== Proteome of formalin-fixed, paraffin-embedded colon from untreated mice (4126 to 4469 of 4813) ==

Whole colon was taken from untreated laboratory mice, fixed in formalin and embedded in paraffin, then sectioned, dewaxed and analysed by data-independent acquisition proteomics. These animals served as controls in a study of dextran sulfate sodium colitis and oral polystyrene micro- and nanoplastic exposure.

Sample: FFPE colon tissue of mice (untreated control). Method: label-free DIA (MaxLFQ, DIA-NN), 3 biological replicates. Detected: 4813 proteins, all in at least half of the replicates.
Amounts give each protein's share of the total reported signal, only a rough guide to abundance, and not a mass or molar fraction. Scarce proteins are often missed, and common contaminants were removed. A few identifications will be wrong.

{"Gene": "Ttc39b", "Amount (ppm)": 9.1, "Seen in": "3/3"}
{"Gene": "Enpp7", "Amount (ppm)": 9.1, "Seen in": "2/3"}
{"Gene": "Timmdc1", "Amount (ppm)": 9.1, "Seen in": "3/3"}
{"Gene": "Adap1", "Amount (ppm)": 9.1, "Seen in": "3/3"}
{"Gene": "Arsb", "Amount (ppm)": 9.1, "Seen in": "2/3"}
{"Gene": "Fut2", "Amount (ppm)": 9, "Seen in": "3/3"}
{"Gene": "Arhgef18", "Amount (ppm)": 9, "Seen in": "3/3"}
{"Gene": "Tacc1", "Amount (ppm)": 9, "Seen in": "3/3"}
{"Gene": "Ppp1r14d", "Amount (ppm)": 9, "Seen in": "3/3"}
{"Gene": "Rrp9", "Amount (ppm)": 9, "Seen in": "3/3"}
{"Gene": "Tfip11", "Amount (ppm)": 9, "Seen in": "2/3"}
{"Gene": "Katna1", "Amount (ppm)": 9, "Seen in": "3/3"}
{"Gene": "Spink5", "Amount (ppm)": 9, "Seen in": "2/3"}
{"Gene": "Eif2b4", "Amount (ppm)": 9, "Seen in": "3/3"}
{"Gene": "Tp53rkb", "Amount (ppm)": 9, "Seen in": "2/3"}
{"Gene": "Khnyn", "Amount (ppm)": 9, "Seen in": "3/3"}
{"Gene": "Washc5", "Amount (ppm)": 9, "Seen in": "3/3"}
{"Gene": "Pcdh1", "Amount (ppm)": 9, "Seen in": "3/3"}
{"Gene": "Fgf1", "Amount (ppm)": 9, "Seen in": "2/3"}
{"Gene": "Chmp5", "Amount (ppm)": 9, "Seen in": "3/3"}
{"Gene": "Sec16b", "Amount (ppm)": 8.9, "Seen in": "3/3"}
{"Gene": "Mad1l1", "Amount (ppm)": 8.9, "Seen in": "2/3"}
{"Gene": "Pum3", "Amount (ppm)": 8.9, "Seen in": "3/3"}
{"Gene": "Stfa3", "Amount (ppm)": 8.9, "Seen in": "2/3"}
{"Gene": "Rusf1", "Amount (ppm)": 8.9, "Seen in": "3/3"}
{"Gene": "Comtd1", "Amount (ppm)": 8.9, "Seen in": "2/3"}
{"Gene": "Itih2", "Amount (ppm)": 8.9, "Seen in": "3/3"}
{"Gene": "Mapkapk3", "Amount (ppm)": 8.9, "Seen in": "2/3"}
{"Gene": "Sil1", "Amount (ppm)": 8.9, "Seen in": "3/3"}
{"Gene": "Armc1", "Amount (ppm)": 8.9, "Seen in": "2/3"}
{"Gene": "Arhgef17", "Amount (ppm)": 8.9, "Seen in": "3/3"}
{"Gene": "Cnst", "Amount (ppm)": 8.9, "Seen in": "3/3"}
{"Gene": "Slc15a1", "Amount (ppm)": 8.8, "Seen in": "2/3"}
{"Gene": "Unc45b", "Amount (ppm)": 8.8, "Seen in": "2/3"}
{"Gene": "Fut11", "Amount (ppm)": 8.8, "Seen in": "3/3"}
{"Gene": "Syne1", "Amount (ppm)": 8.8, "Seen in": "3/3"}
{"Gene": "Pals1", "Amount (ppm)": 8.8, "Seen in": "2/3"}
{"Gene": "Gtpbp8", "Amount (ppm)": 8.8, "Seen in": "2/3"}
{"Gene": "Becn1", "Amount (ppm)": 8.8, "Seen in": "2/3"}
{"Gene": "Khdrbs3", "Amount (ppm)": 8.8, "Seen in": "3/3"}
{"Gene": "Tbce", "Amount (ppm)": 8.8, "Seen in": "3/3"}
{"Gene": "Nfia", "Amount (ppm)": 8.8, "Seen in": "2/3"}
{"Gene": "Ndufaf1", "Amount (ppm)": 8.8, "Seen in": "2/3"}
{"Gene": "Tle5", "Amount (ppm)": 8.8, "Seen in": "3/3"}
{"Gene": "Nubp2", "Amount (ppm)": 8.8, "Seen in": "2/3"}
{"Gene": "Tmtc3", "Amount (ppm)": 8.8, "Seen in": "3/3"}
{"Gene": "Fgfr1op2", "Amount (ppm)": 8.8, "Seen in": "3/3"}
{"Gene": "Rpl3l", "Amount (ppm)": 8.8, "Seen in": "2/3"}
{"Gene": "Mta3", "Amount (ppm)": 8.7, "Seen in": "2/3"}
{"Gene": "Uevld", "Amount (ppm)": 8.7, "Seen in": "3/3"}
{"Gene": "Pdgfra", "Amount (ppm)": 8.7, "Seen in": "2/3"}
{"Gene": "Dctn6", "Amount (ppm)": 8.7, "Seen in": "3/3"}
{"Gene": "Pmvk", "Amount (ppm)": 8.7, "Seen in": "3/3"}
{"Gene": "Nufip2", "Amount (ppm)": 8.7, "Seen in": "3/3"}
{"Gene": "Tbc1d22a", "Amount (ppm)": 8.7, "Seen in": "3/3"}
{"Gene": "Il18", "Amount (ppm)": 8.6, "Seen in": "3/3"}
{"Gene": "Dtd2", "Amount (ppm)": 8.6, "Seen in": "3/3"}
{"Gene": "Ints4", "Amount (ppm)": 8.6, "Seen in": "2/3"}
{"Gene": "Sdhaf4", "Amount (ppm)": 8.6, "Seen in": "3/3"}
{"Gene": "Papola", "Amount (ppm)": 8.6, "Seen in": "3/3"}
{"Gene": "Ly75", "Amount (ppm)": 8.6, "Seen in": "3/3"}
{"Gene": "Ghitm", "Amount (ppm)": 8.6, "Seen in": "3/3"}
{"Gene": "Ano6", "Amount (ppm)": 8.6, "Seen in": "2/3"}
{"Gene": "Agpat3", "Amount (ppm)": 8.6, "Seen in": "2/3"}
{"Gene": "Mtpap", "Amount (ppm)": 8.5, "Seen in": "2/3"}
{"Gene": "Scaf11", "Amount (ppm)": 8.5, "Seen in": "2/3"}
{"Gene": "Pank3", "Amount (ppm)": 8.5, "Seen in": "2/3"}
{"Gene": "Dhcr24", "Amount (ppm)": 8.5, "Seen in": "2/3"}
{"Gene": "Naa30", "Amount (ppm)": 8.5, "Seen in": "3/3"}
{"Gene": "Necap2", "Amount (ppm)": 8.5, "Seen in": "2/3"}
{"Gene": "Mtmr3", "Amount (ppm)": 8.5, "Seen in": "2/3"}
{"Gene": "Anapc2", "Amount (ppm)": 8.5, "Seen in": "2/3"}
{"Gene": "Ltn1", "Amount (ppm)": 8.5, "Seen in": "3/3"}
{"Gene": "Psme4", "Amount (ppm)": 8.5, "Seen in": "3/3"}
{"Gene": "Utp4", "Amount (ppm)": 8.5, "Seen in": "3/3"}
{"Gene": "Wdr5", "Amount (ppm)": 8.5, "Seen in": "3/3"}
{"Gene": "Igtp", "Amount (ppm)": 8.4, "Seen in": "3/3"}
{"Gene": "Acsl4", "Amount (ppm)": 8.4, "Seen in": "3/3"}
{"Gene": "Fam168a", "Amount (ppm)": 8.4, "Seen in": "2/3"}
{"Gene": "Rap1gap2", "Amount (ppm)": 8.4, "Seen in": "2/3"}
{"Gene": "Tom1l1", "Amount (ppm)": 8.4, "Seen in": "3/3"}
{"Gene": "Was", "Amount (ppm)": 8.4, "Seen in": "2/3"}
{"Gene": "Ncf2", "Amount (ppm)": 8.3, "Seen in": "3/3"}
{"Gene": "Osbpl10", "Amount (ppm)": 8.3, "Seen in": "3/3"}
{"Gene": "Rdh10", "Amount (ppm)": 8.3, "Seen in": "2/3"}
{"Gene": "Jmjd6", "Amount (ppm)": 8.3, "Seen in": "3/3"}
{"Gene": "Tsr1", "Amount (ppm)": 8.3, "Seen in": "3/3"}
{"Gene": "Gtf2f1", "Amount (ppm)": 8.3, "Seen in": "3/3"}
{"Gene": "Glrx5", "Amount (ppm)": 8.2, "Seen in": "2/3"}
{"Gene": "Brd2", "Amount (ppm)": 8.2, "Seen in": "3/3"}
{"Gene": "Abcc4", "Amount (ppm)": 8.2, "Seen in": "2/3"}
{"Gene": "Hip1", "Amount (ppm)": 8.2, "Seen in": "2/3"}
{"Gene": "Stat2", "Amount (ppm)": 8.2, "Seen in": "3/3"}
{"Gene": "Arl2", "Amount (ppm)": 8.2, "Seen in": "3/3"}
{"Gene": "Ago1", "Amount (ppm)": 8.2, "Seen in": "3/3"}
{"Gene": "Ylpm1", "Amount (ppm)": 8.1, "Seen in": "2/3"}
{"Gene": "Jmy", "Amount (ppm)": 8.1, "Seen in": "3/3"}
{"Gene": "Cln5", "Amount (ppm)": 8.1, "Seen in": "3/3"}
{"Gene": "Col6a6", "Amount (ppm)": 8.1, "Seen in": "2/3"}
{"Gene": "Mtco1", "Amount (ppm)": 8.1, "Seen in": "2/3"}
{"Gene": "Coa7", "Amount (ppm)": 8.1, "Seen in": "2/3"}
{"Gene": "Cnot6l", "Amount (ppm)": 8.1, "Seen in": "2/3"}
{"Gene": "Pitpnm1", "Amount (ppm)": 8.1, "Seen in": "3/3"}
{"Gene": "Parp14", "Amount (ppm)": 8.1, "Seen in": "2/3"}
{"Gene": "Eipr1", "Amount (ppm)": 8, "Seen in": "2/3"}
{"Gene": "Ptpn1", "Amount (ppm)": 8, "Seen in": "2/3"}
{"Gene": "Ube2o", "Amount (ppm)": 8, "Seen in": "3/3"}
{"Gene": "Txnrd2", "Amount (ppm)": 8, "Seen in": "2/3"}
{"Gene": "Cyp4f40", "Amount (ppm)": 8, "Seen in": "2/3"}
{"Gene": "Pak1ip1", "Amount (ppm)": 8, "Seen in": "2/3"}
{"Gene": "Enpp1", "Amount (ppm)": 8, "Seen in": "3/3"}
{"Gene": "Nob1", "Amount (ppm)": 8, "Seen in": "3/3"}
{"Gene": "P3h1", "Amount (ppm)": 8, "Seen in": "2/3"}
{"Gene": "Pelp1", "Amount (ppm)": 8, "Seen in": "3/3"}
{"Gene": "Kdsr", "Amount (ppm)": 8, "Seen in": "3/3"}
{"Gene": "Sms", "Amount (ppm)": 8, "Seen in": "2/3"}
{"Gene": "Dmxl1", "Amount (ppm)": 8, "Seen in": "2/3"}
{"Gene": "Gla", "Amount (ppm)": 7.9, "Seen in": "2/3"}
{"Gene": "Ndufaf3", "Amount (ppm)": 7.9, "Seen in": "2/3"}
{"Gene": "Mlph", "Amount (ppm)": 7.9, "Seen in": "3/3"}
{"Gene": "Hacd2", "Amount (ppm)": 7.9, "Seen in": "2/3"}
{"Gene": "Tubg1", "Amount (ppm)": 7.9, "Seen in": "2/3"}
{"Gene": "Mpi", "Amount (ppm)": 7.9, "Seen in": "2/3"}
{"Gene": "Inhca", "Amount (ppm)": 7.9, "Seen in": "3/3"}
{"Gene": "Ubr1", "Amount (ppm)": 7.9, "Seen in": "2/3"}
{"Gene": "Ugt1a6", "Amount (ppm)": 7.9, "Seen in": "3/3"}
{"Gene": "Cyp20a1", "Amount (ppm)": 7.9, "Seen in": "2/3"}
{"Gene": "Capn9", "Amount (ppm)": 7.8, "Seen in": "2/3"}
{"Gene": "Cpne2", "Amount (ppm)": 7.8, "Seen in": "3/3"}
{"Gene": "Strbp", "Amount (ppm)": 7.8, "Seen in": "3/3"}
{"Gene": "Gmeb1", "Amount (ppm)": 7.8, "Seen in": "2/3"}
{"Gene": "Gigyf1", "Amount (ppm)": 7.8, "Seen in": "3/3"}
{"Gene": "Tusc3", "Amount (ppm)": 7.8, "Seen in": "3/3"}
{"Gene": "Rasa2", "Amount (ppm)": 7.8, "Seen in": "3/3"}
{"Gene": "Helz2", "Amount (ppm)": 7.8, "Seen in": "2/3"}
{"Gene": "Cuedc2", "Amount (ppm)": 7.7, "Seen in": "3/3"}
{"Gene": "Rnf181", "Amount (ppm)": 7.7, "Seen in": "2/3"}
{"Gene": "Hspa12a", "Amount (ppm)": 7.7, "Seen in": "3/3"}
{"Gene": "Vps33a", "Amount (ppm)": 7.7, "Seen in": "2/3"}
{"Gene": "Ldlr", "Amount (ppm)": 7.7, "Seen in": "2/3"}
{"Gene": "Pi4k2a", "Amount (ppm)": 7.7, "Seen in": "3/3"}
{"Gene": "Rap2b", "Amount (ppm)": 7.7, "Seen in": "3/3"}
{"Gene": "Agfg2", "Amount (ppm)": 7.7, "Seen in": "3/3"}
{"Gene": "Rrm1", "Amount (ppm)": 7.7, "Seen in": "2/3"}
{"Gene": "Prpf38a", "Amount (ppm)": 7.7, "Seen in": "3/3"}
{"Gene": "Soat1", "Amount (ppm)": 7.7, "Seen in": "3/3"}
{"Gene": "Nlrc4", "Amount (ppm)": 7.7, "Seen in": "3/3"}
{"Gene": "Rbm6", "Amount (ppm)": 7.7, "Seen in": "3/3"}
{"Gene": "Cybb", "Amount (ppm)": 7.7, "Seen in": "2/3"}
{"Gene": "Wiz", "Amount (ppm)": 7.6, "Seen in": "2/3"}
{"Gene": "St3gal6", "Amount (ppm)": 7.6, "Seen in": "2/3"}
{"Gene": "Cog2", "Amount (ppm)": 7.6, "Seen in": "2/3"}
{"Gene": "Hpf1", "Amount (ppm)": 7.6, "Seen in": "3/3"}
{"Gene": "Evl", "Amount (ppm)": 7.6, "Seen in": "2/3"}
{"Gene": "Armc6", "Amount (ppm)": 7.6, "Seen in": "3/3"}
{"Gene": "Ehmt2", "Amount (ppm)": 7.6, "Seen in": "3/3"}
{"Gene": "Maea", "Amount (ppm)": 7.5, "Seen in": "3/3"}
{"Gene": "Pdcl", "Amount (ppm)": 7.5, "Seen in": "2/3"}
{"Gene": "Ddx27", "Amount (ppm)": 7.5, "Seen in": "3/3"}
{"Gene": "Fndc3b", "Amount (ppm)": 7.5, "Seen in": "2/3"}
{"Gene": "Gabpa", "Amount (ppm)": 7.5, "Seen in": "3/3"}
{"Gene": "Ocrl", "Amount (ppm)": 7.5, "Seen in": "3/3"}
{"Gene": "Slc12a9", "Amount (ppm)": 7.5, "Seen in": "3/3"}
{"Gene": "Eloa", "Amount (ppm)": 7.5, "Seen in": "2/3"}
{"Gene": "Riox2", "Amount (ppm)": 7.4, "Seen in": "3/3"}
{"Gene": "Rbbp5", "Amount (ppm)": 7.4, "Seen in": "2/3"}
{"Gene": "Smg8", "Amount (ppm)": 7.4, "Seen in": "2/3"}
{"Gene": "Cdh11", "Amount (ppm)": 7.4, "Seen in": "3/3"}
{"Gene": "Rasip1", "Amount (ppm)": 7.4, "Seen in": "3/3"}
{"Gene": "Bicdl2", "Amount (ppm)": 7.4, "Seen in": "2/3"}
{"Gene": "Camk1", "Amount (ppm)": 7.4, "Seen in": "2/3"}
{"Gene": "Ovca2", "Amount (ppm)": 7.4, "Seen in": "2/3"}
{"Gene": "Mgat2", "Amount (ppm)": 7.4, "Seen in": "2/3"}
{"Gene": "Klkb1", "Amount (ppm)": 7.4, "Seen in": "2/3"}
{"Gene": "Sema4g", "Amount (ppm)": 7.4, "Seen in": "3/3"}
{"Gene": "App", "Amount (ppm)": 7.3, "Seen in": "2/3"}
{"Gene": "Tbc1d10a", "Amount (ppm)": 7.3, "Seen in": "3/3"}
{"Gene": "Selenoh", "Amount (ppm)": 7.3, "Seen in": "2/3"}
{"Gene": "Fuca2", "Amount (ppm)": 7.3, "Seen in": "3/3"}
{"Gene": "Mrpl48", "Amount (ppm)": 7.3, "Seen in": "2/3"}
{"Gene": "Serf2", "Amount (ppm)": 7.3, "Seen in": "2/3"}
{"Gene": "Smyd2", "Amount (ppm)": 7.3, "Seen in": "2/3"}
{"Gene": "COA4", "Amount (ppm)": 7.2, "Seen in": "2/3"}
{"Gene": "Ate1", "Amount (ppm)": 7.2, "Seen in": "2/3"}
{"Gene": "Pdcd11", "Amount (ppm)": 7.2, "Seen in": "3/3"}
{"Gene": "Rplp1", "Amount (ppm)": 7.2, "Seen in": "2/3"}
{"Gene": "Sdhaf2", "Amount (ppm)": 7.2, "Seen in": "2/3"}
{"Gene": "Pcm1", "Amount (ppm)": 7.2, "Seen in": "3/3"}
{"Gene": "Specc1", "Amount (ppm)": 7.2, "Seen in": "3/3"}
{"Gene": "Ankib1", "Amount (ppm)": 7.2, "Seen in": "2/3"}
{"Gene": "Msto1", "Amount (ppm)": 7.1, "Seen in": "3/3"}
{"Gene": "Tmem143", "Amount (ppm)": 7.1, "Seen in": "3/3"}
{"Gene": "Minpp1", "Amount (ppm)": 7.1, "Seen in": "3/3"}
{"Gene": "Pkp4", "Amount (ppm)": 7.1, "Seen in": "2/3"}
{"Gene": "Pkd2", "Amount (ppm)": 7.1, "Seen in": "2/3"}
{"Gene": "Zyg11b", "Amount (ppm)": 7.1, "Seen in": "3/3"}
{"Gene": "Ror2", "Amount (ppm)": 7.1, "Seen in": "2/3"}
{"Gene": "Hddc2", "Amount (ppm)": 7.1, "Seen in": "2/3"}
{"Gene": "Gsk3a", "Amount (ppm)": 7.1, "Seen in": "3/3"}
{"Gene": "Lgr4", "Amount (ppm)": 7.1, "Seen in": "3/3"}
{"Gene": "Myo5a", "Amount (ppm)": 7.1, "Seen in": "2/3"}
{"Gene": "Apool", "Amount (ppm)": 7, "Seen in": "2/3"}
{"Gene": "Virma", "Amount (ppm)": 7, "Seen in": "2/3"}
{"Gene": "Rnf123", "Amount (ppm)": 7, "Seen in": "2/3"}
{"Gene": "Cgnl1", "Amount (ppm)": 7, "Seen in": "2/3"}
{"Gene": "Spon1", "Amount (ppm)": 7, "Seen in": "2/3"}
{"Gene": "Smad3", "Amount (ppm)": 7, "Seen in": "2/3"}
{"Gene": "Vps39", "Amount (ppm)": 7, "Seen in": "3/3"}
{"Gene": "Ankzf1", "Amount (ppm)": 7, "Seen in": "3/3"}
{"Gene": "Cdk7", "Amount (ppm)": 7, "Seen in": "3/3"}
{"Gene": "Igsf3", "Amount (ppm)": 6.9, "Seen in": "3/3"}
{"Gene": "Nrbp1", "Amount (ppm)": 6.9, "Seen in": "3/3"}
{"Gene": "Stk38l", "Amount (ppm)": 6.9, "Seen in": "2/3"}
{"Gene": "Eps8l1", "Amount (ppm)": 6.9, "Seen in": "2/3"}
{"Gene": "Phf24", "Amount (ppm)": 6.9, "Seen in": "3/3"}
{"Gene": "Ints5", "Amount (ppm)": 6.9, "Seen in": "2/3"}
{"Gene": "Kyat3", "Amount (ppm)": 6.9, "Seen in": "2/3"}
{"Gene": "Rptor", "Amount (ppm)": 6.9, "Seen in": "2/3"}
{"Gene": "Ints3", "Amount (ppm)": 6.8, "Seen in": "2/3"}
{"Gene": "Atp6v0a2", "Amount (ppm)": 6.8, "Seen in": "2/3"}
{"Gene": "Specc1l", "Amount (ppm)": 6.8, "Seen in": "3/3"}
{"Gene": "Ehmt1", "Amount (ppm)": 6.8, "Seen in": "3/3"}
{"Gene": "Taco1", "Amount (ppm)": 6.8, "Seen in": "2/3"}
{"Gene": "Calcoco1", "Amount (ppm)": 6.8, "Seen in": "3/3"}
{"Gene": "Frk", "Amount (ppm)": 6.8, "Seen in": "2/3"}
{"Gene": "Mgat4a", "Amount (ppm)": 6.8, "Seen in": "2/3"}
{"Gene": "Lgalsl", "Amount (ppm)": 6.8, "Seen in": "3/3"}
{"Gene": "Dffa", "Amount (ppm)": 6.8, "Seen in": "2/3"}
{"Gene": "Nfasc", "Amount (ppm)": 6.8, "Seen in": "2/3"}
{"Gene": "Fetub", "Amount (ppm)": 6.7, "Seen in": "2/3"}
{"Gene": "Pacs1", "Amount (ppm)": 6.7, "Seen in": "2/3"}
{"Gene": "Bmal1", "Amount (ppm)": 6.7, "Seen in": "3/3"}
{"Gene": "Bud31", "Amount (ppm)": 6.7, "Seen in": "2/3"}
{"Gene": "Coq8b", "Amount (ppm)": 6.7, "Seen in": "3/3"}
{"Gene": "Rad21", "Amount (ppm)": 6.7, "Seen in": "2/3"}
{"Gene": "Ifi30", "Amount (ppm)": 6.7, "Seen in": "2/3"}
{"Gene": "Pacsin3", "Amount (ppm)": 6.6, "Seen in": "2/3"}
{"Gene": "Rpap1", "Amount (ppm)": 6.6, "Seen in": "3/3"}
{"Gene": "Tbl1x", "Amount (ppm)": 6.6, "Seen in": "2/3"}
{"Gene": "Kiaa1671", "Amount (ppm)": 6.6, "Seen in": "2/3"}
{"Gene": "Lsm1", "Amount (ppm)": 6.6, "Seen in": "2/3"}
{"Gene": "Atxn3", "Amount (ppm)": 6.6, "Seen in": "3/3"}
{"Gene": "Inpp5b", "Amount (ppm)": 6.6, "Seen in": "2/3"}
{"Gene": "Trip4", "Amount (ppm)": 6.6, "Seen in": "3/3"}
{"Gene": "Smad2", "Amount (ppm)": 6.6, "Seen in": "2/3"}
{"Gene": "Lig3", "Amount (ppm)": 6.6, "Seen in": "2/3"}
{"Gene": "Tbcel", "Amount (ppm)": 6.6, "Seen in": "2/3"}
{"Gene": "Ralgapa2", "Amount (ppm)": 6.6, "Seen in": "3/3"}
{"Gene": "Cdkn2aip", "Amount (ppm)": 6.6, "Seen in": "2/3"}
{"Gene": "Gpatch8", "Amount (ppm)": 6.5, "Seen in": "2/3"}
{"Gene": "Atpaf1", "Amount (ppm)": 6.5, "Seen in": "2/3"}
{"Gene": "Mavs", "Amount (ppm)": 6.5, "Seen in": "2/3"}
{"Gene": "Enoph1", "Amount (ppm)": 6.5, "Seen in": "3/3"}
{"Gene": "Spint1", "Amount (ppm)": 6.5, "Seen in": "3/3"}
{"Gene": "Tex2", "Amount (ppm)": 6.5, "Seen in": "2/3"}
{"Gene": "Tsc2", "Amount (ppm)": 6.5, "Seen in": "3/3"}
{"Gene": "Cwf19l1", "Amount (ppm)": 6.5, "Seen in": "3/3"}
{"Gene": "Osbpl3", "Amount (ppm)": 6.5, "Seen in": "3/3"}
{"Gene": "Btaf1", "Amount (ppm)": 6.5, "Seen in": "2/3"}
{"Gene": "Ncor1", "Amount (ppm)": 6.5, "Seen in": "2/3"}
{"Gene": "Mrpl16", "Amount (ppm)": 6.5, "Seen in": "3/3"}
{"Gene": "Pld4", "Amount (ppm)": 6.5, "Seen in": "2/3"}
{"Gene": "Utp18", "Amount (ppm)": 6.4, "Seen in": "2/3"}
{"Gene": "Uvrag", "Amount (ppm)": 6.4, "Seen in": "2/3"}
{"Gene": "Nsmce3", "Amount (ppm)": 6.4, "Seen in": "2/3"}
{"Gene": "C2cd2l", "Amount (ppm)": 6.4, "Seen in": "2/3"}
{"Gene": "Taok1", "Amount (ppm)": 6.4, "Seen in": "3/3"}
{"Gene": "Agap3", "Amount (ppm)": 6.4, "Seen in": "2/3"}
{"Gene": "Naaladl1", "Amount (ppm)": 6.4, "Seen in": "2/3"}
{"Gene": "Q9D7E4", "Amount (ppm)": 6.4, "Seen in": "2/3"}
{"Gene": "C2cd5", "Amount (ppm)": 6.4, "Seen in": "3/3"}
{"Gene": "Cbl", "Amount (ppm)": 6.4, "Seen in": "2/3"}
{"Gene": "Ints6", "Amount (ppm)": 6.4, "Seen in": "2/3"}
{"Gene": "Mcat", "Amount (ppm)": 6.4, "Seen in": "2/3"}
{"Gene": "Tatdn1", "Amount (ppm)": 6.4, "Seen in": "3/3"}
{"Gene": "Acacb", "Amount (ppm)": 6.3, "Seen in": "3/3"}
{"Gene": "Crot", "Amount (ppm)": 6.3, "Seen in": "2/3"}
{"Gene": "Shtn1", "Amount (ppm)": 6.3, "Seen in": "2/3"}
{"Gene": "Mmp14", "Amount (ppm)": 6.3, "Seen in": "2/3"}
{"Gene": "Jak1", "Amount (ppm)": 6.3, "Seen in": "3/3"}
{"Gene": "Pard3", "Amount (ppm)": 6.3, "Seen in": "3/3"}
{"Gene": "Pde12", "Amount (ppm)": 6.3, "Seen in": "2/3"}
{"Gene": "Rabep1", "Amount (ppm)": 6.3, "Seen in": "2/3"}
{"Gene": "Zbtb7a", "Amount (ppm)": 6.3, "Seen in": "3/3"}
{"Gene": "Atp8a1", "Amount (ppm)": 6.3, "Seen in": "3/3"}
{"Gene": "Azgp1", "Amount (ppm)": 6.3, "Seen in": "2/3"}
{"Gene": "Hpdl", "Amount (ppm)": 6.3, "Seen in": "2/3"}
{"Gene": "Impact", "Amount (ppm)": 6.3, "Seen in": "3/3"}
{"Gene": "Cnrip1", "Amount (ppm)": 6.3, "Seen in": "2/3"}
{"Gene": "Wdr45b", "Amount (ppm)": 6.3, "Seen in": "2/3"}
{"Gene": "Ddx50", "Amount (ppm)": 6.2, "Seen in": "2/3"}
{"Gene": "Cfap20", "Amount (ppm)": 6.2, "Seen in": "2/3"}
{"Gene": "Sbno1", "Amount (ppm)": 6.2, "Seen in": "2/3"}
{"Gene": "Phf6", "Amount (ppm)": 6.2, "Seen in": "2/3"}
{"Gene": "Rc3h1", "Amount (ppm)": 6.2, "Seen in": "3/3"}
{"Gene": "Ireb2", "Amount (ppm)": 6.2, "Seen in": "2/3"}
{"Gene": "Actr8", "Amount (ppm)": 6.2, "Seen in": "2/3"}
{"Gene": "Plcb1", "Amount (ppm)": 6.2, "Seen in": "3/3"}
{"Gene": "Tp53bp1", "Amount (ppm)": 6.2, "Seen in": "3/3"}
{"Gene": "Tprkb", "Amount (ppm)": 6.2, "Seen in": "2/3"}
{"Gene": "Ppan", "Amount (ppm)": 6.2, "Seen in": "3/3"}
{"Gene": "Mmp2", "Amount (ppm)": 6.1, "Seen in": "2/3"}
{"Gene": "Fyco1", "Amount (ppm)": 6.1, "Seen in": "2/3"}
{"Gene": "Dock8", "Amount (ppm)": 6.1, "Seen in": "2/3"}
{"Gene": "Arih2", "Amount (ppm)": 6.1, "Seen in": "3/3"}
{"Gene": "Heatr1", "Amount (ppm)": 6.1, "Seen in": "2/3"}
{"Gene": "Scel", "Amount (ppm)": 6.1, "Seen in": "2/3"}
{"Gene": "Naalad2", "Amount (ppm)": 6.1, "Seen in": "2/3"}
{"Gene": "Mtmr1", "Amount (ppm)": 6.1, "Seen in": "2/3"}
{"Gene": "Rtf1", "Amount (ppm)": 6.1, "Seen in": "2/3"}
{"Gene": "Prkd2", "Amount (ppm)": 6, "Seen in": "2/3"}
{"Gene": "Ints14", "Amount (ppm)": 6, "Seen in": "3/3"}
{"Gene": "Wdr37", "Amount (ppm)": 6, "Seen in": "2/3"}
{"Gene": "Crybg2", "Amount (ppm)": 6, "Seen in": "3/3"}
{"Gene": "Snap47", "Amount (ppm)": 6, "Seen in": "2/3"}
{"Gene": "Cyp2d10", "Amount (ppm)": 6, "Seen in": "3/3"}
{"Gene": "Rfx1", "Amount (ppm)": 6, "Seen in": "3/3"}
{"Gene": "Rbbp6", "Amount (ppm)": 6, "Seen in": "2/3"}
{"Gene": "Fam83b", "Amount (ppm)": 6, "Seen in": "2/3"}
{"Gene": "Rabggtb", "Amount (ppm)": 6, "Seen in": "3/3"}
{"Gene": "Rnaseh2b", "Amount (ppm)": 6, "Seen in": "2/3"}
{"Gene": "Erbb3", "Amount (ppm)": 6, "Seen in": "2/3"}
{"Gene": "Agpat4", "Amount (ppm)": 6, "Seen in": "2/3"}
{"Gene": "Trappc10", "Amount (ppm)": 6, "Seen in": "2/3"}
{"Gene": "Sec11c", "Amount (ppm)": 6, "Seen in": "2/3"}
{"Gene": "Fxn", "Amount (ppm)": 5.9, "Seen in": "2/3"}
{"Gene": "Stx1b", "Amount (ppm)": 5.9, "Seen in": "3/3"}
{"Gene": "Pja2", "Amount (ppm)": 5.9, "Seen in": "3/3"}
{"Gene": "Pik3c2a", "Amount (ppm)": 5.9, "Seen in": "2/3"}
{"Gene": "Tprg1l", "Amount (ppm)": 5.9, "Seen in": "2/3"}
{"Gene": "Mbd2", "Amount (ppm)": 5.9, "Seen in": "2/3"}
{"Gene": "Pin4", "Amount (ppm)": 5.9, "Seen in": "2/3"}
{"Gene": "Ptdss2", "Amount (ppm)": 5.9, "Seen in": "2/3"}
{"Gene": "Mettl16", "Amount (ppm)": 5.8, "Seen in": "2/3"}
{"Gene": "Itgax", "Amount (ppm)": 5.8, "Seen in": "2/3"}
{"Gene": "Ipo8", "Amount (ppm)": 5.8, "Seen in": "2/3"}
{"Gene": "B4galnt1", "Amount (ppm)": 5.8, "Seen in": "3/3"}
{"Gene": "Syne3", "Amount (ppm)": 5.8, "Seen in": "2/3"}
{"Gene": "Tspan15", "Amount (ppm)": 5.8, "Seen in": "3/3"}
{"Gene": "Qtrt2", "Amount (ppm)": 5.8, "Seen in": "2/3"}
{"Gene": "Stx16", "Amount (ppm)": 5.8, "Seen in": "2/3"}
{"Gene": "Smpd4", "Amount (ppm)": 5.8, "Seen in": "2/3"}
{"Gene": "Washc2", "Amount (ppm)": 5.8, "Seen in": "2/3"}
{"Gene": "Slc4a2", "Amount (ppm)": 5.7, "Seen in": "2/3"}